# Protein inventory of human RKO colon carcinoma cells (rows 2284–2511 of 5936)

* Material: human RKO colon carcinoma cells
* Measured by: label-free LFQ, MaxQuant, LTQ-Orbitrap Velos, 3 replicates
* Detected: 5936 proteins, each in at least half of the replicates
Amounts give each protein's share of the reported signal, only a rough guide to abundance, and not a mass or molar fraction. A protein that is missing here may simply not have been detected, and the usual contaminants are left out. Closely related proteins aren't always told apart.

rank	gene	accession	description	share (ppm)	seen_in
2284	GTF2H2C	Q6P1K8	General transcription factor IIH subunit 2-like protein	84	3/3
2285	COASY	Q13057	Bifunctional coenzyme A synthase	84	3/3
2286	VIRMA	Q69YN4	Protein virilizer homolog	84	3/3
2287	EIF4B	P23588	Eukaryotic translation initiation factor 4B	84	3/3
2288	NHERF1	O14745	Na(+)/H(+) exchange regulatory cofactor NHE-RF1	84	3/3
2289	DCAF7	P61962	DDB1- and CUL4-associated factor 7	84	3/3
2290	DHODH	Q02127	Dihydroorotate dehydrogenase (quinone), mitochondrial	84	3/3
2291	GCFC2	P16383	Intron Large complex component GCFC2	84	3/3
2292	UQCR10	Q9UDW1	Cytochrome b-c1 complex subunit 9	84	3/3
2293	SETD3	Q86TU7	Actin-histidine N-methyltransferase	84	3/3
2294	MPHOSPH6	Q99547	M-phase phosphoprotein 6	84	2/3
2295	CDK1	P06493	Cyclin-dependent kinase 1	84	3/3
2296	BROX	Q5VW32	BRO1 domain-containing protein BROX	84	3/3
2297	NSDHL	Q15738	Sterol-4-alpha-carboxylate 3-dehydrogenase, decarboxylating	84	3/3
2298	DCUN1D5	Q9BTE7	DCN1-like protein 5	84	3/3
2299	TNRC6B	Q9UPQ9	Trinucleotide repeat-containing gene 6B protein	83	3/3
2300	HIRA	P54198	Protein HIRA	83	3/3
2301	DYNLT3	P51808	Dynein light chain Tctex-type 3	83	3/3
2302	HIP1R	O75146	Huntingtin-interacting protein 1-related protein	83	3/3
2303	METTL15	A6NJ78	12S rRNA N(4)-cytidine methyltransferase METTL15	83	3/3
2304	UBE2Z	Q9H832	Ubiquitin-conjugating enzyme E2 Z	83	3/3
2305	RBM42	Q9BTD8	RNA-binding protein 42	83	3/3
2306	RNGTT	O60942	mRNA-capping enzyme	83	3/3
2307	COMMD2	Q86X83	COMM domain-containing protein 2	83	3/3
2308	EIF1AY	O14602	Eukaryotic translation initiation factor 1A, Y-chromosomal	83	3/3
2309	PLBD2	Q8NHP8	Putative phospholipase B-like 2	83	3/3
2310	SPCS1	Q9Y6A9	Signal peptidase complex subunit 1	83	2/3
2311	CERS2	Q96G23	Ceramide synthase 2	83	3/3
2312	EXOC1	Q9NV70	Exocyst complex component 1	83	3/3
2313	POMGNT2	Q8NAT1	Protein O-linked-mannose beta-1,4-N-acetylglucosaminyltransferase 2	83	3/3
2314	UBAP2	Q5T6F2	Ubiquitin-associated protein 2	83	3/3
2315	EPB41	P11171	Protein 4.1	83	3/3
2316	CNP	P09543	2',3'-cyclic-nucleotide 3'-phosphodiesterase	83	3/3
2317	BARGIN	Q6ZT62	Bargin	83	3/3
2318	MBOAT7	Q96N66	Membrane-bound acylglycerophosphatidylinositol O-acyltransferase MBOAT7	83	3/3
2319	RER1	O15258	Protein RER1	83	2/3
2320	PEPD	P12955	Xaa-Pro dipeptidase	83	3/3
2321	MRPL13	Q9BYD1	Large ribosomal subunit protein uL13m	82	3/3
2322	CWC22	Q9HCG8	Pre-mRNA-splicing factor CWC22 homolog	82	3/3
2323	RPA2	P15927	Replication protein A 32 kDa subunit	82	3/3
2324	UBR5	O95071	E3 ubiquitin-protein ligase UBR5	82	3/3
2325	PITHD1	Q9GZP4	PITH domain-containing protein 1	82	3/3
2326	KNOP1	Q1ED39	Lysine-rich nucleolar protein 1	82	3/3
2327	PPP4R3B	Q5MIZ7	Serine/threonine-protein phosphatase 4 regulatory subunit 3B	82	3/3
2328	GRK6	P43250	G protein-coupled receptor kinase 6	82	3/3
2329	SH3GL1	Q99961	Endophilin-A2	82	3/3
2330	UBE2O	Q9C0C9	(E3-independent) E2 ubiquitin-conjugating enzyme	82	3/3
2331	FECH	P22830	Ferrochelatase, mitochondrial	82	3/3
2332	UBQLN4	Q9NRR5	Ubiquilin-4	81	3/3
2333	ABRAXAS2	Q15018	BRISC complex subunit Abraxas 2	81	3/3
2334	MKLN1	Q9UL63	Muskelin	81	3/3
2335	CHCHD3	Q9NX63	MICOS complex subunit MIC19	81	3/3
2336	HMGB3	O15347	High mobility group protein B3	81	3/3
2337	UTP11	Q9Y3A2	Probable U3 small nucleolar RNA-associated protein 11	81	3/3
2338	ESYT2	A0FGR8	Extended synaptotagmin-2	81	3/3
2339	ALDH16A1	Q8IZ83	Aldehyde dehydrogenase family 16 member A1	81	3/3
2340	IMP3	Q9NV31	U3 small nucleolar ribonucleoprotein protein IMP3	81	3/3
2341	PPT1	P50897	Palmitoyl-protein thioesterase 1	81	3/3
2342	STK24	Q9Y6E0	Serine/threonine-protein kinase 24	80	3/3
2343	EMC3	Q9P0I2	ER membrane protein complex subunit 3	80	3/3
2344	SELENOT	P62341	Thioredoxin reductase-like selenoprotein T	80	3/3
2345	DDI2	Q5TDH0	Protein DDI1 homolog 2	80	3/3
2346	MTX1	Q13505	Metaxin-1	80	3/3
2347	GBF1	Q92538	Golgi-specific brefeldin A-resistance guanine nucleotide exchange factor 1	80	3/3
2348	SMAP2	Q8WU79	Stromal membrane-associated protein 2	80	3/3
2349	RAB35	Q15286	Ras-related protein Rab-35	80	3/3
2350	DPCD	Q9BVM2	Protein DPCD	80	3/3
2351	RB1	P06400	Retinoblastoma-associated protein	80	3/3
2352	UBL7	Q96S82	Ubiquitin-like protein 7	79	3/3
2353	CCS	O14618	Copper chaperone for superoxide dismutase	79	3/3
2354	POLD2	P49005	DNA polymerase delta subunit 2	79	3/3
2355	HECTD3	Q5T447	E3 ubiquitin-protein ligase HECTD3	79	3/3
2356	YIF1A	O95070	Protein YIF1A	79	3/3
2357	LARP7	Q4G0J3	La-related protein 7	79	3/3
2358	OTULIN	Q96BN8	Ubiquitin thioesterase otulin	79	3/3
2359	TELO2	Q9Y4R8	Telomere length regulation protein TEL2 homolog	79	3/3
2360	LMAN2L	Q9H0V9	VIP36-like protein	79	3/3
2361	GLG1	Q92896	Golgi apparatus protein 1	79	3/3
2362	RBM12B	Q8IXT5	RNA-binding protein 12B	79	3/3
2363	GOLGA4	Q13439	Golgin subfamily A member 4	79	3/3
2364	TFIP11	Q9UBB9	Tuftelin-interacting protein 11	79	3/3
2365	CTSA	P10619	Lysosomal protective protein	79	3/3
2366	QTRT2	Q9H974	Queuine tRNA-ribosyltransferase accessory subunit 2	79	3/3
2367	GCLM	P48507	Glutamate--cysteine ligase regulatory subunit	79	3/3
2368	SRP19	P09132	Signal recognition particle 19 kDa protein	79	3/3
2369	PRRC2C	Q9Y520	Protein PRRC2C	78	3/3
2370	MLYCD	O95822	Malonyl-CoA decarboxylase, mitochondrial	78	3/3
2371	NOL3	O60936	Nucleolar protein 3	78	3/3
2372	SDHB	P21912	Succinate dehydrogenase [ubiquinone] iron-sulfur subunit, mitochondrial	78	3/3
2373	LARP4	Q71RC2	La-related protein 4	78	3/3
2374	APOBEC3C	Q9NRW3	DNA dC->dU-editing enzyme APOBEC-3C	78	3/3
2375	PDXDC1	Q6P996	Pyridoxal-dependent decarboxylase domain-containing protein 1	78	3/3
2376	B4DDJ2	B4DDJ2	cDNA FLJ59459, highly similar to WW domain-binding protein 2	78	3/3
2377	MDC1	Q14676	Mediator of DNA damage checkpoint protein 1	78	3/3
2378	HMGCL	P35914	Hydroxymethylglutaryl-CoA lyase, mitochondrial	78	3/3
2379	ARHGAP10	A1A4S6	Rho GTPase-activating protein 10	78	2/3
2380	DNAJC7	Q99615	DnaJ homolog subfamily C member 7	78	3/3
2381	PPP6R1	Q9UPN7	Serine/threonine-protein phosphatase 6 regulatory subunit 1	78	3/3
2382	IFITM2	Q01629	Interferon-induced transmembrane protein 2	78	3/3
2383	PURB	Q96QR8	Transcriptional regulator protein Pur-beta	77	3/3
2384	PIP4K2A	P48426	Phosphatidylinositol 5-phosphate 4-kinase type-2 alpha	77	3/3
2385	DCAF8	Q5TAQ9	DDB1- and CUL4-associated factor 8	77	3/3
2386	EAF1	Q96JC9	ELL-associated factor 1	77	3/3
2387	MFSD10	Q14728	Major facilitator superfamily domain-containing protein 10	77	3/3
2388	THUMPD3	Q9BV44	tRNA (guanine(6)-N(2))-methyltransferase THUMP3	77	3/3
2389	VPS13D	Q5THJ4	Intermembrane lipid transfer protein VPS13D	77	3/3
2390	PRPF38B	Q5VTL8	Pre-mRNA-splicing factor 38B	77	3/3
2391	ORC4	O43929	Origin recognition complex subunit 4	77	3/3
2392	FAF1	Q9UNN5	FAS-associated factor 1	77	3/3
2393	ECH1	Q13011	Delta(3,5)-Delta(2,4)-dienoyl-CoA isomerase, mitochondrial	77	3/3
2394	CHEK2	O96017	Serine/threonine-protein kinase Chk2	77	3/3
2395	HPS6	Q86YV9	BLOC-2 complex member HPS6	77	3/3
2396	FOXK1	P85037	Forkhead box protein K1	76	3/3
2397	UBE2E3	Q969T4	Ubiquitin-conjugating enzyme E2 E3	76	3/3
2398	CPSF4	O95639	Cleavage and polyadenylation specificity factor subunit 4	76	3/3
2399	IFRD2	Q12894	Interferon-related developmental regulator 2	76	3/3
2400	SBNO1	A3KN83	Protein strawberry notch homolog 1	76	3/3
2401	UBXN6	Q9BZV1	UBX domain-containing protein 6	76	3/3
2402	TIPRL	O75663	TIP41-like protein	76	3/3
2403	PROCR	Q9UNN8	Endothelial protein C receptor	76	3/3
2404	CDC42BPA	Q5VT25	Serine/threonine-protein kinase MRCK alpha	76	3/3
2405	ZC3H15	Q8WU90	Zinc finger CCCH domain-containing protein 15	76	3/3
2406	TIMM21	Q9BVV7	Mitochondrial import inner membrane translocase subunit Tim21	76	3/3
2407	TGS1	Q96RS0	Trimethylguanosine synthase	76	3/3
2408	RPL35	P42766	Large ribosomal subunit protein uL29	76	3/3
2409	RIOK2	Q9BVS4	Serine/threonine-protein kinase RIO2	76	3/3
2410	OGT	O15294	UDP-N-acetylglucosamine--peptide N-acetylglucosaminyltransferase 110 kDa subunit	76	3/3
2411	COG5	Q9UP83	Conserved oligomeric Golgi complex subunit 5	76	3/3
2412	TUBGCP3	Q96CW5	Gamma-tubulin complex component 3	76	3/3
2413	CTNNA1	P35221	Catenin alpha-1	76	3/3
2414	GNA13	Q14344	Guanine nucleotide-binding protein subunit alpha-13	76	3/3
2415	TARS2	Q9BW92	Threonine--tRNA ligase, mitochondrial	76	3/3
2416	MFN1	Q8IWA4	Mitofusin-1	76	3/3
2417	SEC22B	O75396	Vesicle-trafficking protein SEC22b	76	3/3
2418	RRP1	P56182	Ribosomal RNA processing protein 1 homolog A	76	3/3
2419	ANXA7	P20073	Annexin A7	75	3/3
2420	TMEM87A	Q8NBN3	Transmembrane protein 87A	75	3/3
2421	FBXL18	Q96ME1	F-box/LRR-repeat protein 18	75	3/3
2422	WBP11	Q9Y2W2	WW domain-binding protein 11	75	3/3
2423	ARHGAP35	Q9NRY4	Rho GTPase-activating protein 35	75	3/3
2424	CPSF2	Q9P2I0	Cleavage and polyadenylation specificity factor subunit 2	75	3/3
2425	PPWD1	Q96BP3	Peptidylprolyl isomerase domain and WD repeat-containing protein 1	75	3/3
2426	CDC27	P30260	Cell division cycle protein 27 homolog	75	3/3
2427	DENR	O43583	Density-regulated protein	75	3/3
2428	NDUFB10	O96000	NADH dehydrogenase [ubiquinone] 1 beta subcomplex subunit 10	75	3/3
2429	RAP1GDS1	P52306	Rap1 GTPase-GDP dissociation stimulator 1	75	3/3
2430	HSCB	Q8IWL3	Iron-sulfur cluster co-chaperone protein HscB	75	3/3
2431	RBPJ	Q06330	Recombining binding protein suppressor of hairless	75	3/3
2432	YAP1	P46937	Transcriptional coactivator YAP1	75	3/3
2433	APRT	P07741	Adenine phosphoribosyltransferase	75	3/3
2434	PANK4	Q9NVE7	4'-phosphopantetheine phosphatase	75	3/3
2435	RSF1	Q96T23	Remodeling and spacing factor 1	75	3/3
2436	WDR41	Q9HAD4	WD repeat-containing protein 41	75	3/3
2437	MAPKAPK2	P49137	MAP kinase-activated protein kinase 2	75	3/3
2438	ZCCHC3	Q9NUD5	Zinc finger CCHC domain-containing protein 3	75	3/3
2439	ACOT1	Q86TX2	Acyl-coenzyme A thioesterase 1	74	3/3
2440	SDCBP	O00560	Syntenin-1	74	3/3
2441	AGMAT	Q9BSE5	Guanidino acid hydrolase, mitochondrial	74	3/3
2442	NDUFB9	Q9Y6M9	NADH dehydrogenase [ubiquinone] 1 beta subcomplex subunit 9	74	2/3
2443	FLOT1	O75955	Flotillin-1	74	3/3
2444	MASTL	Q96GX5	Serine/threonine-protein kinase greatwall	74	3/3
2445	ECSIT	Q9BQ95	Evolutionarily conserved signaling intermediate in Toll pathway, mitochondrial	74	3/3
2446	DTYMK	P23919	Thymidylate kinase	74	3/3
2447	GOPC	Q9HD26	Golgi-associated PDZ and coiled-coil motif-containing protein	74	3/3
2448	BCKDK	O14874	Branched-chain alpha-ketoacid dehydrogenase kinase	74	3/3
2449	CLTA	P09496	Clathrin light chain A	73	3/3
2450	DCAKD	Q8WVC6	Dephospho-CoA kinase domain-containing protein	73	2/3
2451	ABCF3	Q9NUQ8	ATP-binding cassette sub-family F member 3	73	3/3
2452	TRIM32	Q13049	E3 ubiquitin-protein ligase TRIM32	73	3/3
2453	MRPL38	Q96DV4	Large ribosomal subunit protein mL38	73	3/3
2454	AMPD2	Q01433	AMP deaminase 2	73	3/3
2455	EARS2	Q5JPH6	Nondiscriminating glutamyl-tRNA synthetase EARS2, mitochondrial	73	3/3
2456	MT-ND5	P03915	NADH-ubiquinone oxidoreductase chain 5	73	3/3
2457	RBM15B	Q8NDT2	Putative RNA-binding protein 15B	73	3/3
2458	PPIL2	Q13356	RING-type E3 ubiquitin-protein ligase PPIL2	73	3/3
2459	AASDHPPT	Q9NRN7	L-aminoadipate-semialdehyde dehydrogenase-phosphopantetheinyl transferase	73	3/3
2460	POLG	P54098	DNA polymerase subunit gamma-1	73	3/3
2461	UQCC1	Q9NVA1	Ubiquinol-cytochrome c reductase complex assembly factor 1	73	3/3
2462	POLR2H	P52434	DNA-directed RNA polymerases I, II, and III subunit RPABC3	72	3/3
2463	SDSL	Q96GA7	Serine dehydratase-like	72	3/3
2464	PPIE	Q9UNP9	Peptidyl-prolyl cis-trans isomerase E	72	3/3
2465	BABAM2	Q9NXR7	BRISC and BRCA1-A complex member 2	72	3/3
2466	CHMP4A	Q9BY43	Charged multivesicular body protein 4a	72	2/3
2467	ACTL6A	O96019	Actin-like protein 6A	72	3/3
2468	CAT	P04040	Catalase	72	3/3
2469	CDK5RAP3	Q96JB5	CDK5 regulatory subunit-associated protein 3	72	3/3
2470	PRCP	P42785	Lysosomal Pro-X carboxypeptidase	72	3/3
2471	STK4	Q13043	Serine/threonine-protein kinase 4	72	3/3
2472	METTL3	Q86U44	N(6)-adenosine-methyltransferase catalytic subunit METTL3	72	3/3
2473	WAPL	Q7Z5K2	Wings apart-like protein homolog	72	3/3
2474	H2AZ1/H2AZ2	P0C0S5	Histone H2A.Z	72	2/3
2475	CRTC2	Q53ET0	CREB-regulated transcription coactivator 2	72	2/3
2476	TAPBP	O15533	Tapasin	72	3/3
2477	TOMM5	Q8N4H5	Mitochondrial import receptor subunit TOM5 homolog	72	3/3
2478	ZNF512	Q96ME7	Zinc finger protein 512	72	3/3
2479	YWHAG	P61981	14-3-3 protein gamma	72	3/3
2480	IAH1	Q2TAA2	Isoamyl acetate-hydrolyzing esterase 1 homolog	72	3/3
2481	TFB2M	Q9H5Q4	Dimethyladenosine transferase 2, mitochondrial	71	3/3
2482	SLK	Q9H2G2	STE20-like serine/threonine-protein kinase	71	3/3
2483	TWF1	Q12792	Twinfilin-1	71	3/3
2484	NPC1	O15118	NPC intracellular cholesterol transporter 1	71	3/3
2485	TTC27	Q6P3X3	Tetratricopeptide repeat protein 27	71	3/3
2486	EIF4G3	O43432	Eukaryotic translation initiation factor 4 gamma 3	71	3/3
2487	KIF1B	O60333	Kinesin-like protein KIF1B	71	3/3
2488	EIF4A2	Q14240	Eukaryotic initiation factor 4A-II	71	3/3
2489	DIDO1	Q9BTC0	Death-inducer obliterator 1	71	3/3
2490	DOLPP1	Q86YN1	Dolichyldiphosphatase 1	71	3/3
2491	CUL4B	Q13620	Cullin-4B	70	3/3
2492	NT5C3A	Q9H0P0	Cytosolic 5'-nucleotidase 3A	70	3/3
2493	CTNNBL1	Q8WYA6	Beta-catenin-like protein 1	70	3/3
2494	BABAM1	Q9NWV8	BRISC and BRCA1-A complex member 1	70	3/3
2495	NISCH	Q9Y2I1	Nischarin	70	3/3
2496	ACADSB	P45954	Short/branched chain specific acyl-CoA dehydrogenase, mitochondrial	70	3/3
2497	MT2A	P02795	Metallothionein-2	70	3/3
2498	PUM1	Q14671	Pumilio homolog 1	70	3/3
2499	TFG	Q92734	Protein TFG	70	3/3
2500	UFD1	Q92890	Ubiquitin recognition factor in ER-associated degradation protein 1	70	3/3
2501	RFC1	P35251	Replication factor C subunit 1	70	3/3
2502	HGS	O14964	Hepatocyte growth factor-regulated tyrosine kinase substrate	70	3/3
2503	MRPS14	O60783	Small ribosomal subunit protein uS14m	70	3/3
2504	COMMD3	Q9UBI1	COMM domain-containing protein 3	70	3/3
2505	SPEN	Q96T58	Msx2-interacting protein	70	3/3
2506	DTD1	Q8TEA8	D-aminoacyl-tRNA deacylase 1	70	3/3
2507	FHIP2A	Q5W0V3	FHF complex subunit HOOK interacting protein 2A	70	3/3
2508	PUS7	Q96PZ0	Pseudouridylate synthase 7 homolog	70	3/3
2509	GABARAPL2	P60520	Gamma-aminobutyric acid receptor-associated protein-like 2	70	3/3
2510	TM9SF4	Q92544	Transmembrane 9 superfamily member 4	70	3/3
2511	UBR2	Q8IWV8	E3 ubiquitin-protein ligase UBR2	69	3/3